**Rasa3, Ras GTPase-activating protein 3, Mus musculus**

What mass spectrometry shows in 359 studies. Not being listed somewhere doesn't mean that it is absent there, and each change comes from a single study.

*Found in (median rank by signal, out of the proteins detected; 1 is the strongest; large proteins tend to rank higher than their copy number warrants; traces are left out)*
* cortical GFP-negative cells: #170 of 4700 (1 study)
* spinal cord neural stem cells: #590 of 5400 (1 study)
* fibroblasts: #880 of 7900 (1 study)
* cortical astrocytes: #820 of 6500 (1 study)
* B cells: #820 of 6000 (3 studies, 640 to 2400)
* spleen B cells: #820 of 5900 (2 studies, 810 to 820)
* B16 cells: #830 of 5600 (1 study)
* naive CD4+ T cells: #700 of 3500 (4 studies, 200 to 1200)
* 3T3-L1 adipocytes: #720 of 3000 (1 study)
* B16-F10 cells: #1200 of 7400 (1 study)
* dendritic cells: #340 of 560 (1 study)
* bone marrow inflammatory monocytes: #1200 of 6700 (1 study)
* naive CD8+ T cells: #1100 of 4700 (2 studies, 1000 to 1100)
* thalamus: #1500 of 8800 (1 study)
* spleen: #1300 of 6300 (12 studies, middle half 980 to 2100)
* peritoneal exudate cells: #1100 of 4700 (1 study)
* MutuDC cells: #1300 of 6400 (1 study)
* preosteoclasts: #1200 of 5600 (1 study)
* bone marrow monocytes: #1100 of 4100 (1 study)
* activated splenocytes: #1200 of 5000 (1 study)
* spinal cord stem cell cultures: #1200 of 4900 (1 study)
* olfactory bulb: #1100 of 3600 (3 studies, 920 to 1600)
* peritoneal mast cells: #1300 of 4700 (1 study)
* macrophages: #1500 of 5500 (2 studies, 1400 to 1500)
* pericytes: #1400 of 5000 (1 study)
* CD4+ T cells: #1600 of 6600 (8 studies, middle half 1300 to 1800)
* activated B cells: #1800 of 7800 (2 studies, 1100 to 2500)
* bone marrow: #1700 of 6200 (3 studies, 1200 to 2200)
* activated CD4+ T cells: #1400 of 4600 (2 studies, 1200 to 1700)
* bone marrow pro/pre-B cells: #1400 of 4200 (1 study)
* blood myeloid cells: #1700 of 6000 (1 study)
* dentate gyrus: #1500 of 4700 (1 study)
* tenocytes: #1700 of 6200 (1 study)
* mesangial cells: #1300 of 3500 (1 study)
* visceral adipose tissue: #2100 of 8700 (1 study)
* bone marrow-derived macrophages: #1800 of 6200 (7 studies, 800 to 4100)
* N9 microglia: #1800 of 6300 (1 study)
* subcutaneous adipose tissue: #2200 of 8700 (1 study)
* blood basophils: #1400 of 3700 (1 study)
* gonadal adipose tissue: #1900 of 6400 (1 study)
* LLC cells: #1700 of 5500 (1 study)
* pre-B cells: #1300 of 3100 (1 study)
* glomeruli: #2300 of 9700 (1 study)
* hippocampal neurons: #2000 of 7300 (2 studies, 1700 to 2400)
* NSC-34 cells: #1900 of 6300 (1 study)
* forebrain: #2100 of 7600 (1 study)
* spleen T cells: #1400 of 3300 (1 study)
* CD8+ T cells: #2000 of 6700 (9 studies, middle half 1800 to 2200)
* C2C12 cells: #1900 of 6100 (2 studies, 1700 to 2200)
* MH22a cells: #2000 of 6300 (1 study)
* epididymal white adipose tissue: #1900 of 5500 (4 studies, 1300 to 2200)
* ventral tegmental area: #1400 of 3200 (1 study)
* natural killer cells: #1700 of 4600 (2 studies, 1500 to 1900)
* cerebellum: #1900 of 5500 (9 studies, middle half 1800 to 2000)
* NIH-3T3 cells: #2000 of 5800 (4 studies, 1500 to 2700)
* subcutaneous white adipose tissue: #2200 of 7100 (2 studies, 2100 to 2300)
* AML cells: #2000 of 5600 (1 study)
* lung neutrophils: #1700 of 4000 (2 studies, 1500 to 1800)
* cerebral cortex: #2100 of 6500 (10 studies, middle half 1800 to 2400)
* lineage-negative bone marrow cells: #1700 of 4000 (1 study)
* prefrontal cortex: #2000 of 5600 (4 studies, 1300 to 2300)
* blood progenitor cells: #2500 of 8300 (1 study)
* lung adenocarcinoma cells: #2000 of 5500 (1 study)
* J774A.1 cells: #2100 of 5900 (1 study)
* bone marrow neutrophils: #1800 of 4100 (2 studies, 1600 to 2000)
* embryonic fibroblasts: #2300 of 6500 (17 studies, middle half 2000 to 2800)
* Hoxb8-derived neutrophils: #1800 of 3900 (1 study)
* lung: #2200 of 6000 (16 studies, middle half 1800 to 2700)
* cortical neurons: #2200 of 6000 (5 studies, 1400 to 3700)
* T-cell blasts: #1800 of 4100 (1 study)
* retina: #2500 of 7300 (3 studies, 2300 to 4700)
* immortalized macrophages: #2100 of 4900 (1 study)
* small intestine: #2400 of 6900 (1 study)
* mixed forebrain culture: #1700 of 3300 (1 study)
* lymph node fibroblastic reticular cells: #1600 of 2800 (1 study)
* T cells: #2400 of 6100 (3 studies, 2100 to 3900)
* striatum: #2600 of 7200 (4 studies, 1500 to 3200)
* primary myoblasts: #2200 of 5000 (2 studies, 1300 to 3000)
* hippocampus: #2100 of 4900 (27 studies, middle half 1700 to 2500)
* MIN6 cells: #2800 of 8300 (1 study)
* spinal cord: #2200 of 5300 (2 studies, 2200 to 2300)
* gonadal white adipocytes: #2700 of 7600 (1 study)
* dorsal root ganglion: #2700 of 7900 (3 studies, 2000 to 3800)
* muscle: #1800 of 3500 (1 study)
* ML-1 cells: #2600 of 7000 (1 study)
* peritoneal macrophages: #2600 of 6800 (1 study)
* kidney glomerulus: #2900 of 8800 (1 study)
* spinal cord macrophages: #2900 of 8400 (1 study)
* cultured microglia: #2700 of 7000 (1 study)
* splenic red pulp macrophages: #2600 of 6400 (1 study)
* cancer-associated fibroblasts: #2400 of 5500 (1 study)
* bone marrow-derived dendritic cells (Mus musculus with Murine coronavirus): #1600 of 2600 (1 study)
* hematopoietic progenitor cells: #2600 of 6600 (1 study)
* skin fibroblasts: #2400 of 5400 (1 study)
* Ba/F3 cells: #2400 of 5300 (2 studies, 2200 to 2600)
* Neuro-2a cells: #2800 of 7200 (2 studies, 2300 to 3300)
* mast cells: #2700 of 6600 (1 study)
* brain: #2500 of 5800 (32 studies, middle half 1700 to 2800)
* testis: #3100 of 8600 (1 study)
* forearm bone: #2700 of 6400 (1 study)
* astrocytes: #2800 of 6800 (2 studies, 2100 to 3500)
* induced regulatory T cells: #2100 of 3800 (1 study)
* lung tumor: #2600 of 5500 (1 study)
* iKras PDAC cells: #2500 of 5100 (1 study)
* bone marrow-derived dendritic cells: #1800 of 2600 (1 study)
* marginal zone B cells: #2500 of 4900 (1 study)
* splenic marginal zone B cells: #2500 of 4900 (1 study)
* γδT17 cells: #2800 of 6100 (1 study)
* cytotoxic T cells: #2900 of 6600 (5 studies, 2100 to 3400)
* CLU177 cells: #2300 of 4100 (1 study)
* heart: #2200 of 3700 (4 studies, 1700 to 2400)
* sciatic nerve: #3000 of 6700 (4 studies, 1700 to 3700)
* muscle stem cells: #2800 of 5900 (2 studies, 2700 to 2900)
* lymph node T cells: #3200 of 7000 (1 study)
* nucleus accumbens: #2800 of 5400 (1 study)
* cortical neurons (Mus musculus with West Nile virus): #2700 of 4800 (1 study)
* liver sinusoidal endothelial cells: #3100 of 6500 (1 study)
* colon epithelial cells: #3000 of 6200 (2 studies, 1400 to 4700)
* primary neurons: #3700 of 9200 (1 study)
* posterior presomitic mesoderm: #3300 of 7400 (1 study)
* pelvis: #3100 of 6100 (1 study)
* cardiomyocytes: #2900 of 5500 (1 study)
* femur: #3100 of 6200 (1 study)
* adipose tissue: #3200 of 6500 (1 study)
* hypothalamus: #3100 of 6300 (5 studies, 2200 to 4100)
* diaphragm: #3200 of 6100 (1 study)
* thoracic aorta: #3600 of 7900 (1 study)
* embryo head: #3600 of 7400 (1 study)
* spermatogonia: #3600 of 7300 (1 study)
* IMG microglial cells: #3700 of 7700 (2 studies, 3600 to 3900)
* right atrium: #3100 of 5500 (2 studies, 3100 to 3200)
* alveolar macrophages: #2700 of 4000 (1 study)
* cortex: #2700 of 4200 (1 study)
* anterior presomitic mesoderm: #3700 of 7500 (1 study)
* RAW264.7 cells: #3200 of 5700 (2 studies, 3200 to 3300)
* cortico-hippocampal neurons: #2700 of 4000 (1 study)
* BV-2 cells: #3900 of 8100 (1 study)
* somites: #3700 of 7500 (1 study)
* calvaria: #2900 of 4600 (1 study)
* lung fibroblasts: #3700 of 7100 (1 study)
* neural stem cells: #3500 of 6500 (2 studies, 1500 to 5500)
* liver: #3500 of 6200 (14 studies, middle half 2900 to 4200)
* Hepa 1-6 cells: #3900 of 7800 (1 study)
* heart left ventricle: #3000 of 4700 (2 studies, 2900 to 3200)
* E0771 cells: #3400 of 6000 (1 study)
* right ventricle: #3200 of 5100 (1 study)
* pancreatic cancer cells: #3800 of 7100 (1 study)
* microglia: #3700 of 6700 (6 studies, 2600 to 4500)
* podocytes: #3900 of 7400 (1 study)
* calvarial osteoblasts: #3100 of 4800 (1 study)
* stomach: #4000 of 7700 (2 studies, 3900 to 4200)
* neural retina: #3600 of 6200 (2 studies, 3100 to 4100)
* liver-recruited macrophages: #3100 of 4600 (1 study)
* kidney: #3500 of 5800 (3 studies, 2700 to 4000)
* left ventricle: #3200 of 4900 (1 study)
* left atrium: #3400 of 5500 (1 study)
* immortalized bone marrow-derived macrophages: #3300 of 5100 (3 studies, 2900 to 3500)
* large intestine: #4000 of 7300 (1 study)
* thymus: #4200 of 7900 (2 studies, 3700 to 4800)
* Th2 cells: #4000 of 7200 (2 studies, 3000 to 5000)
* colon: #4300 of 8200 (4 studies, 1900 to 6400)
* brown adipose tissue: #4400 of 7900 (1 study)
* cardiac outflow tract: #4000 of 6200 (1 study)
* LM3 cells: #4000 of 5800 (1 study)
* intestinal epithelial cells: #4700 of 7300 (1 study)
* hepatoma cells: #5500 of 8600 (1 study)

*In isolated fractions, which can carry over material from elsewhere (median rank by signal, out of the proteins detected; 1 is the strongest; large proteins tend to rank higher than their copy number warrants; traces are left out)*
* T-cell blasts, T-cell immunological synaptosomes: #150 of 3300 (1 study)
* brain, myelin: #110 of 1300 (2 studies, 81 to 140)
* blood plasma, extracellular vesicles: #120 of 670 (1 study)
* spinal cord, insoluble fraction: #300 of 3800 (1 study)
* spleen, integral membranes: #310 of 2200 (1 study)
* brain, membranes: #460 of 4300 (2 studies, 390 to 520)
* blood serum, depleted of abundant proteins: #310 of 1700 (2 studies, 230 to 400)
* dermal microvascular endothelial cells, extracellular vesicles: #480 of 3300 (1 study)
* E0771 LM2 cells, plasma membrane: #490 of 3300 (1 study)
* splenic dendritic cells, plasma membrane: #340 of 1400 (1 study)
* TKE2 cells, extracellular vesicles: #330 of 1200 (1 study)
* C2C12 cells, nucleus: #730 of 5800 (1 study)
* heart, mitochondria: #460 of 2000 (1 study)
* brain and spinal cord, myelin: #690 of 4400 (1 study)
* MC3T3-E1 cells, matrix vesicles: #420 of 1600 (1 study)
* heart, membranes: #750 of 4900 (1 study)
* induced regulatory T cells, cell surface: #540 of 2400 (1 study)
* cerebral cortex, synaptoneurosomes: #1000 of 8600 (1 study)
* T-cell blasts, exosomes: #680 of 3100 (1 study)
* lung, nuclear extract: #1400 of 7400 (1 study)
* bone marrow, membranes: #1800 of 8500 (1 study)
* brain endothelial cells, extracellular vesicles: #1400 of 4900 (1 study)

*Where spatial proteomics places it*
* plasma membrane: liver, E14TG2a cells

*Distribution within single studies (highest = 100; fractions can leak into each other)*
* mesangial cells 100, glomerular endothelial cells 17
* brain 100, liver 26, kidney 23
* spleen 100, lung 60, thymus 4
* cultured microglia 100, BV-2 cells 44, microglia 21
* brain 100, liver 37, kidney 32
* bone marrow 100, spleen 96, gonadal adipose tissue 64, subcutaneous white adipose tissue 58, down to kidney 13
* dorsal spinal cord 100, dorsal root ganglion 62, sciatic nerve 62, paw skin 34
* olfactory bulb 100, cerebellum 86, septum 59, tectum 56, down to frontal cortex 46
* fractions of 4T1 cells: small extracellular vesicles 100, motile vesicles 39, blebbisomes 34, large extracellular vesicles 21, down to 2800 g pellet 5

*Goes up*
* Lactobacillus reuteri lysate vs untreated, day 8 of differentiation — 3T3-L1 adipocytes differentiated in culture — 2-fold (n=4)
* Eif4a1 knockout vs wild type — splenic B cells from Cd23-cre mice activated for 24 h on CD40L-expressing feeder cells with IL-4 — 1.5-fold (n=3)
* TLR9 ligand added vs none, in wild-type B cells stimulated with anti-IgM and anti-CD40 — splenic CD23+ B cells from mice, purified and stimulated in vitro — 1.7-fold (n=4)
* TLR9 ligand added vs none, in Rock1 knockout B cells stimulated with anti-IgM and anti-CD40 — splenic CD23+ B cells from mice, purified and stimulated in vitro — 2-fold (n=4)
* 4 weeks vs 1 week of age — brain of C57BL/6J mice — 1.9-fold (n=9)
* lysolecithin lesion at 7 dpi vs no injection — corpus callosum of mice — 2-fold (n=4)
* Cdc42 CRISPR deletion vs non-targeting control — OT-I cytotoxic T lymphocytes expanded in culture from mouse splenocytes — 1.7-fold (n=4)
* treated vs untreated — distal colon of mice — 2-fold (n=8)
* Elp3 knockout vs control, both with 50 nM rapamycin — mouse EPP2 pancreatic cancer cells with doxycycline-induced Cas9 — 1.6-fold (n=5)
* day 4 neutrophils vs day 0 progenitors, control cells — neutrophils differentiated from mouse Hoxb8 cells for 4 days vs mouse Hoxb8 cell-derived progenitors, before differentiation — 3.7-fold (n=3)
* extracellular lipid IVa vs extracellular Kdo2-lipid A (1 ng/mL, 24 h) — immortalized bone-marrow-derived macrophages from mice — 3.6-fold (n=3)
* CCl4 vs olive oil control — liver of male C57BL/6 mice — 1.4-fold (n=3)
* hepatocyte-specific Atg7 knockout vs control — cytoplasmic fraction of livers from 3-month-old C57BL/6 mice — 2.5-fold
* low arginine vs normal arginine medium, both with GCN2iB — mouse MBEC4 brain microvascular endothelial cells — 1.5-fold (n=3)
* P0 vs E17 — neocortex lysate of CD-1 mice — 1.6-fold (n=3)
* cerulein-induced acute pancreatitis vs sham — pancreas of mice — 1.9-fold (n=6)
* treated vs untreated — proximal colon of mice — 1.7-fold (n=8)
* Pkp2 conditional knockout vs control — right ventricle of mice — 1.3-fold (n=5)
* 4 weeks vs 1 week of age — spleen of C57BL/6J mice — 2.1-fold (n=10)

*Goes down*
* low-quality vs standard-quality feeder layer, medium at 6 h — conditioned medium of lethally irradiated mouse 3T3-J2 fibroblast feeder cells — 1.6-fold (n=3)
* LPS + IL-4 stimulation vs naive — primary B cells from mouse lymph nodes, activated in culture — 1.9-fold (n=3)
* activated vs naive — primary B cells from mouse lymph nodes — 4.4-fold (n=3)
* LPS and IL-4 (24 h) vs naive — CD19+ B cells sorted from lymph nodes of adult C57BL/6 mice — 1.8-fold (n=3)
* anti-CD40 (40 h) vs naive — B cells purified from lymph nodes of adult C57BL/6 mice — 1.7-fold (n=3)
* anti-CD40 + IL-4 (40 h) vs naive — B cells purified from lymph nodes of adult C57BL/6 mice — 2.5-fold (n=3)
* anti-IgM (40 h) vs naive — B cells purified from lymph nodes of adult C57BL/6 mice — 11-fold (n=3)
* anti-IgM + anti-CD40 (40 h) vs naive — B cells purified from lymph nodes of adult C57BL/6 mice — 19-fold (n=3); this study has 2 more such comparisons
* Candida albicans infection (5 days) vs PBS injection — flow-sorted bone marrow neutrophils of adult mice — 1.8-fold (n=3)
* 24 h anti-CD3/CD28 activation vs resting, wild type — naive CD4 T cells sorted from lymph nodes of mice — 2.5-fold (n=3)
* CD3/CD28 activation for 24 h vs non-stimulated, empty vector — primary CD4+ T cells from mice transduced with an empty vector — 3.1-fold (n=4)
* CD3/CD28 activation for 48 h vs non-stimulated, empty vector — primary CD4+ T cells from mice transduced with an empty vector — 4.8-fold (n=4)
* CD3/CD28 stimulation for 48 h vs not stimulated, Foxk1 knockout — CD8+ T cells from wild-type mice — 5.7-fold (n=4)
* insulin glargine vs vehicle, in Atm knockout — cerebellum of adult mice — 2.1-fold (n=3)
* day 3 vs day 0 of reprogramming, wild-type — mouse embryonic fibroblasts and early iPSC colonies during reprogramming with Yamanaka factors — 2.1-fold (n=3)
* day 3 vs day 0 of reprogramming, CYLD-deficient — mouse embryonic fibroblasts and early iPSC colonies during reprogramming with Yamanaka factors — 2.3-fold (n=3)
* 6-AN/Cys@ZIF-8 (24 h) vs untreated — mouse Hepa1-6 hepatoma cells — 1.8-fold (n=4)
* LPS (24 h) vs untreated — immortalized mouse macrophages (wild type) — 1.7-fold (n=3)
* LPS (24 h) vs untreated, in MARCKS knockout cells — immortalized mouse macrophages with CRISPR MARCKS knockout — 2.5-fold (n=3)
* Neisseria OMVs (50 µg/mL, 24 h) vs PBS — mouse macrophages in culture — 1.8-fold (n=3)
* day 21 vs day 7 of osteogenic differentiation — matrix vesicles isolated from extracellular matrix of MC3T3-E1 mouse osteoblast cultures — 1.8-fold (n=3)
* CpG vs mock — MutuDC dendritic cell line from mouse — 1.8-fold (n=3)
* 24 h activation with anti-CD3/CD28 vs resting, young mice — naive CD4+ T cells purified from spleens of mice — 18-fold (n=3)
* ERK inhibitor (24 h) vs DMSO — primary myoblasts isolated from mouse gastrocnemius muscle and expanded in culture — 2.7-fold (n=3)
* IFN-γ and LPS (24 h) vs untreated — mouse RAW264.7 macrophage cell line — 6.7-fold (n=3, technical repeats)
* retinoic acid (36 h) vs untreated — in vitro cultured undifferentiated spermatogonia from mouse testis — 1.8-fold (n=3)

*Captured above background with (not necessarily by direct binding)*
* astrocyte TurboID pull-down vs tdTomato control pull-down, both PBS-injected — streptavidin pull-downs of biotinylated proteins from cortex of adult mice with astrocyte-specific AAV expression — 2.7-fold (n=3)
* astrocyte TurboID pull-down vs tdTomato control pull-down, both LPS-injected — streptavidin pull-downs of biotinylated proteins from cortex of adult mice with astrocyte-specific AAV expression — 4.4-fold (n=3)
* anti-Gαo immunoprecipitate (GTPγS-treated lysate) vs control IgG immunoprecipitate — immunoprecipitates from adult mouse brain lysates — quantified only in Gαo GTPγS (n=3)
* PI(3,4,5)P3 beads vs control beads — PIP-bead pull-downs from mouse CD4+ T cells — quantified only in PIP3 (n=2)
* PI(4,5)P2 beads vs control beads — PIP-bead pull-downs from mouse CD4+ T cells — quantified only in PI(4,5)P2 (n=2)
* EGFP-Fis1 pull-down vs EGFP-OMP25 pull-down — anti-GFP pull-downs from mouse fibroblasts expressing EGFP-tagged bait — quantified only in Fis1 bait (n=3)
* anti-α5 IP vs anti-Gria2/3 control IP — immunoprecipitates from mouse hippocampus extract — 2.4-fold (n=4)
* anti-α5 IP vs anti-Gria2/3 control IP — immunoprecipitates from mouse olfactory bulb extract — 3.2-fold (n=4)

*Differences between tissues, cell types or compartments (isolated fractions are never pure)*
* big EVs vs small EVs — Mus musculus 4T1 cells — 2.4-fold higher (n=3)
* MoVes vs small EVs — extracellular vesicles from mouse 4T1 breast cancer cells — 2.2-fold lower (n=3)
* MoVes vs large EVs — extracellular vesicles from mouse 4T1 breast cancer cells — 1.6-fold higher (n=3)
* cerebellum vs frontal cortex — Mus musculus — 1.9-fold higher (n=8)
* dorsal spinal cord vs dorsal root ganglia — Mus musculus — 1.6-fold higher (n=6)
* kidney vs brain — Mus musculus — 4.4-fold lower (n=2)
* kidney vs brain — Mus musculus — 3.1-fold lower (n=2)
* liver vs brain — Mus musculus — 3.9-fold lower (n=2)
* liver vs brain — Mus musculus — 2.7-fold lower (n=2)
* lung vs kidney — Mus musculus — quantified only in lung (n=3)
* lung vs liver, ZT7 — Mus musculus nuclear extract — 7.6-fold higher (n=3)
* lung vs liver, ZT10 — Mus musculus nuclear extract — 8.7-fold higher (n=3)
* mesangial cells vs endothelial cells — Mus musculus — 6-fold higher (n=5)
* TIS vs parental cell lysate — Mus musculus T-cell blasts — 72-fold higher (n=3)
* exosomes vs parental cell lysate — Mus musculus T-cell blasts — 11-fold higher (n=3)
* TIS vs parental cell lysate — Mus musculus T-cell blasts — 86-fold higher (n=3)
* exosomes vs parental cell lysate — Mus musculus T-cell blasts — 9.5-fold higher (n=3)
* CD8+ vs CD4+ T-cell blast lysate — Mus musculus T-cell blasts — 1.7-fold lower (n=3)
* thymus vs spleen — Mus musculus — 27-fold lower (n=3)

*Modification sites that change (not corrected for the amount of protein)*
* S524 phosphorylation (Q60790): pilocarpine-induced status epilepticus vs mock treatment, both 24 h after, diazepam given to both — hippocampus of adult male C57BL/6N mice — 1.5-fold higher (n=4)
* S528 phosphorylation (Q60790): TrkC D240A;D242A knock-in vs wild type — cortex of 4-6 week-old mice — 1.4-fold lower (n=4)
* S809 phosphorylation (Q60790): insulin (100 nM, 10 min) vs no insulin, in control cells — mouse 3T3-L1 adipocytes differentiated in culture — 1.8-fold higher (n=6)
* S809 phosphorylation (Q60790): insulin (100 nM, 10 min) vs no insulin, in antimycin A-treated cells — mouse 3T3-L1 adipocytes differentiated in culture — 1.6-fold higher (n=4)
* S809 phosphorylation (Q60790): chronic insulin vs untreated, both insulin-stimulated — mouse 3T3-L1 adipocytes differentiated in culture — 1.6-fold lower (n=4)
* S809 phosphorylation (Q60790): JAK2 V617F vs wild-type JAK2, both untreated — mouse Ba/F3 pro-B cells expressing JAK2 — 2.9-fold lower (n=4)
* S809 phosphorylation (Q60790): 32 °C vs 37 °C, both in 350 mOsm/l medium — quiescent primary lung fibroblasts from mice, grown to confluence in culture — 1.5-fold lower (n=2)
* S830 phosphorylation (Q60790): BCNU and auranofin (2 h) vs untreated, both without insulin — 3T3-L1 adipocytes differentiated in culture from fibroblasts — 9.8-fold lower (n=4)
* S830 phosphorylation (Q60790): BCNU and auranofin (2 h) vs untreated, both stimulated with insulin — 3T3-L1 adipocytes differentiated in culture from fibroblasts — 7-fold lower (n=4)
* S830 phosphorylation (Q60790): JAK2 V617F vs wild-type JAK2, both untreated — mouse Ba/F3 pro-B cells expressing JAK2 — 1.9-fold lower (n=4)
* S830 phosphorylation (Q60790): ruxolitinib and EPO vs EPO alone, wild-type JAK2 — mouse Ba/F3 pro-B cells expressing JAK2 — 2.8-fold lower (n=4)
* S833 phosphorylation (Q60790): JAK2 V617F vs wild-type JAK2, both untreated — mouse Ba/F3 pro-B cells expressing JAK2 — 10-fold lower (n=4)
* S833 phosphorylation (Q60790): ruxolitinib and EPO vs EPO alone, wild-type JAK2 — mouse Ba/F3 pro-B cells expressing JAK2 — 12-fold lower (n=4)
* S833 phosphorylation (Q60790): quizartinib (24 h) vs untreated — mouse Ba/F3 cells expressing FLT3-ITD with the insertion in the juxtamembrane domain — 2.1-fold lower (n=4)
* S833 phosphorylation (Q60790): quizartinib (24 h) vs untreated — mouse Ba/F3 cells expressing FLT3-ITD with the insertion in the tyrosine kinase domain — 2-fold lower (n=4)
* S90 phosphorylation (Q60790): pilocarpine-induced status epilepticus vs mock treatment, both 4 h after, diazepam given to both — hippocampus of adult male C57BL/6N mice — 1.6-fold higher (n=4)
* T831 phosphorylation (Q60790): pilocarpine-induced status epilepticus vs mock treatment, both 4 h after, diazepam given to both — hippocampus of adult male C57BL/6N mice — 1.8-fold higher (n=4)
* Y167 phosphotyrosine (Q60790): Fgfr2 lacking exon 18 vs full-length Fgfr2 — mouse NMuMG mammary epithelial cells stably expressing the indicated construct — quantified only in Fgfr2-dE18 (n=3)
* Y37 phosphotyrosine (Q60790): Fgfr2 lacking exon 18 vs full-length Fgfr2 — mouse NMuMG mammary epithelial cells stably expressing the indicated construct — 4.6-fold higher (n=3)
* Y537 phosphotyrosine (Q60790): Fgfr2 lacking exon 18 vs full-length Fgfr2 — mouse NMuMG mammary epithelial cells stably expressing the indicated construct — quantified only in Fgfr2-dE18 (n=3)
* Y66 phosphotyrosine (Q60790): Fgfr2 lacking exon 18 vs full-length Fgfr2 — mouse NMuMG mammary epithelial cells stably expressing the indicated construct — 3.7-fold higher (n=3)
* Y79 phosphotyrosine (Q60790): Fgfr2 lacking exon 18 vs full-length Fgfr2 — mouse NMuMG mammary epithelial cells stably expressing the indicated construct — 3.9-fold higher (n=3)
* Y807 phosphotyrosine (Q60790): Fgfr2 lacking exon 18 vs full-length Fgfr2 — mouse NMuMG mammary epithelial cells stably expressing the indicated construct — 2-fold higher (n=3)
* Y822 phosphorylation (Q60790): Fgfr2 lacking exon 18 overexpression vs GFP — mouse NMuMG mammary epithelial cells stably expressing the indicated construct — quantified only in Fgfr2-dE18 (n=4)
* Y822 phosphotyrosine (Q60790): Fgfr2 lacking exon 18 vs full-length Fgfr2 — mouse NMuMG mammary epithelial cells stably expressing the indicated construct — 2.1-fold higher (n=3)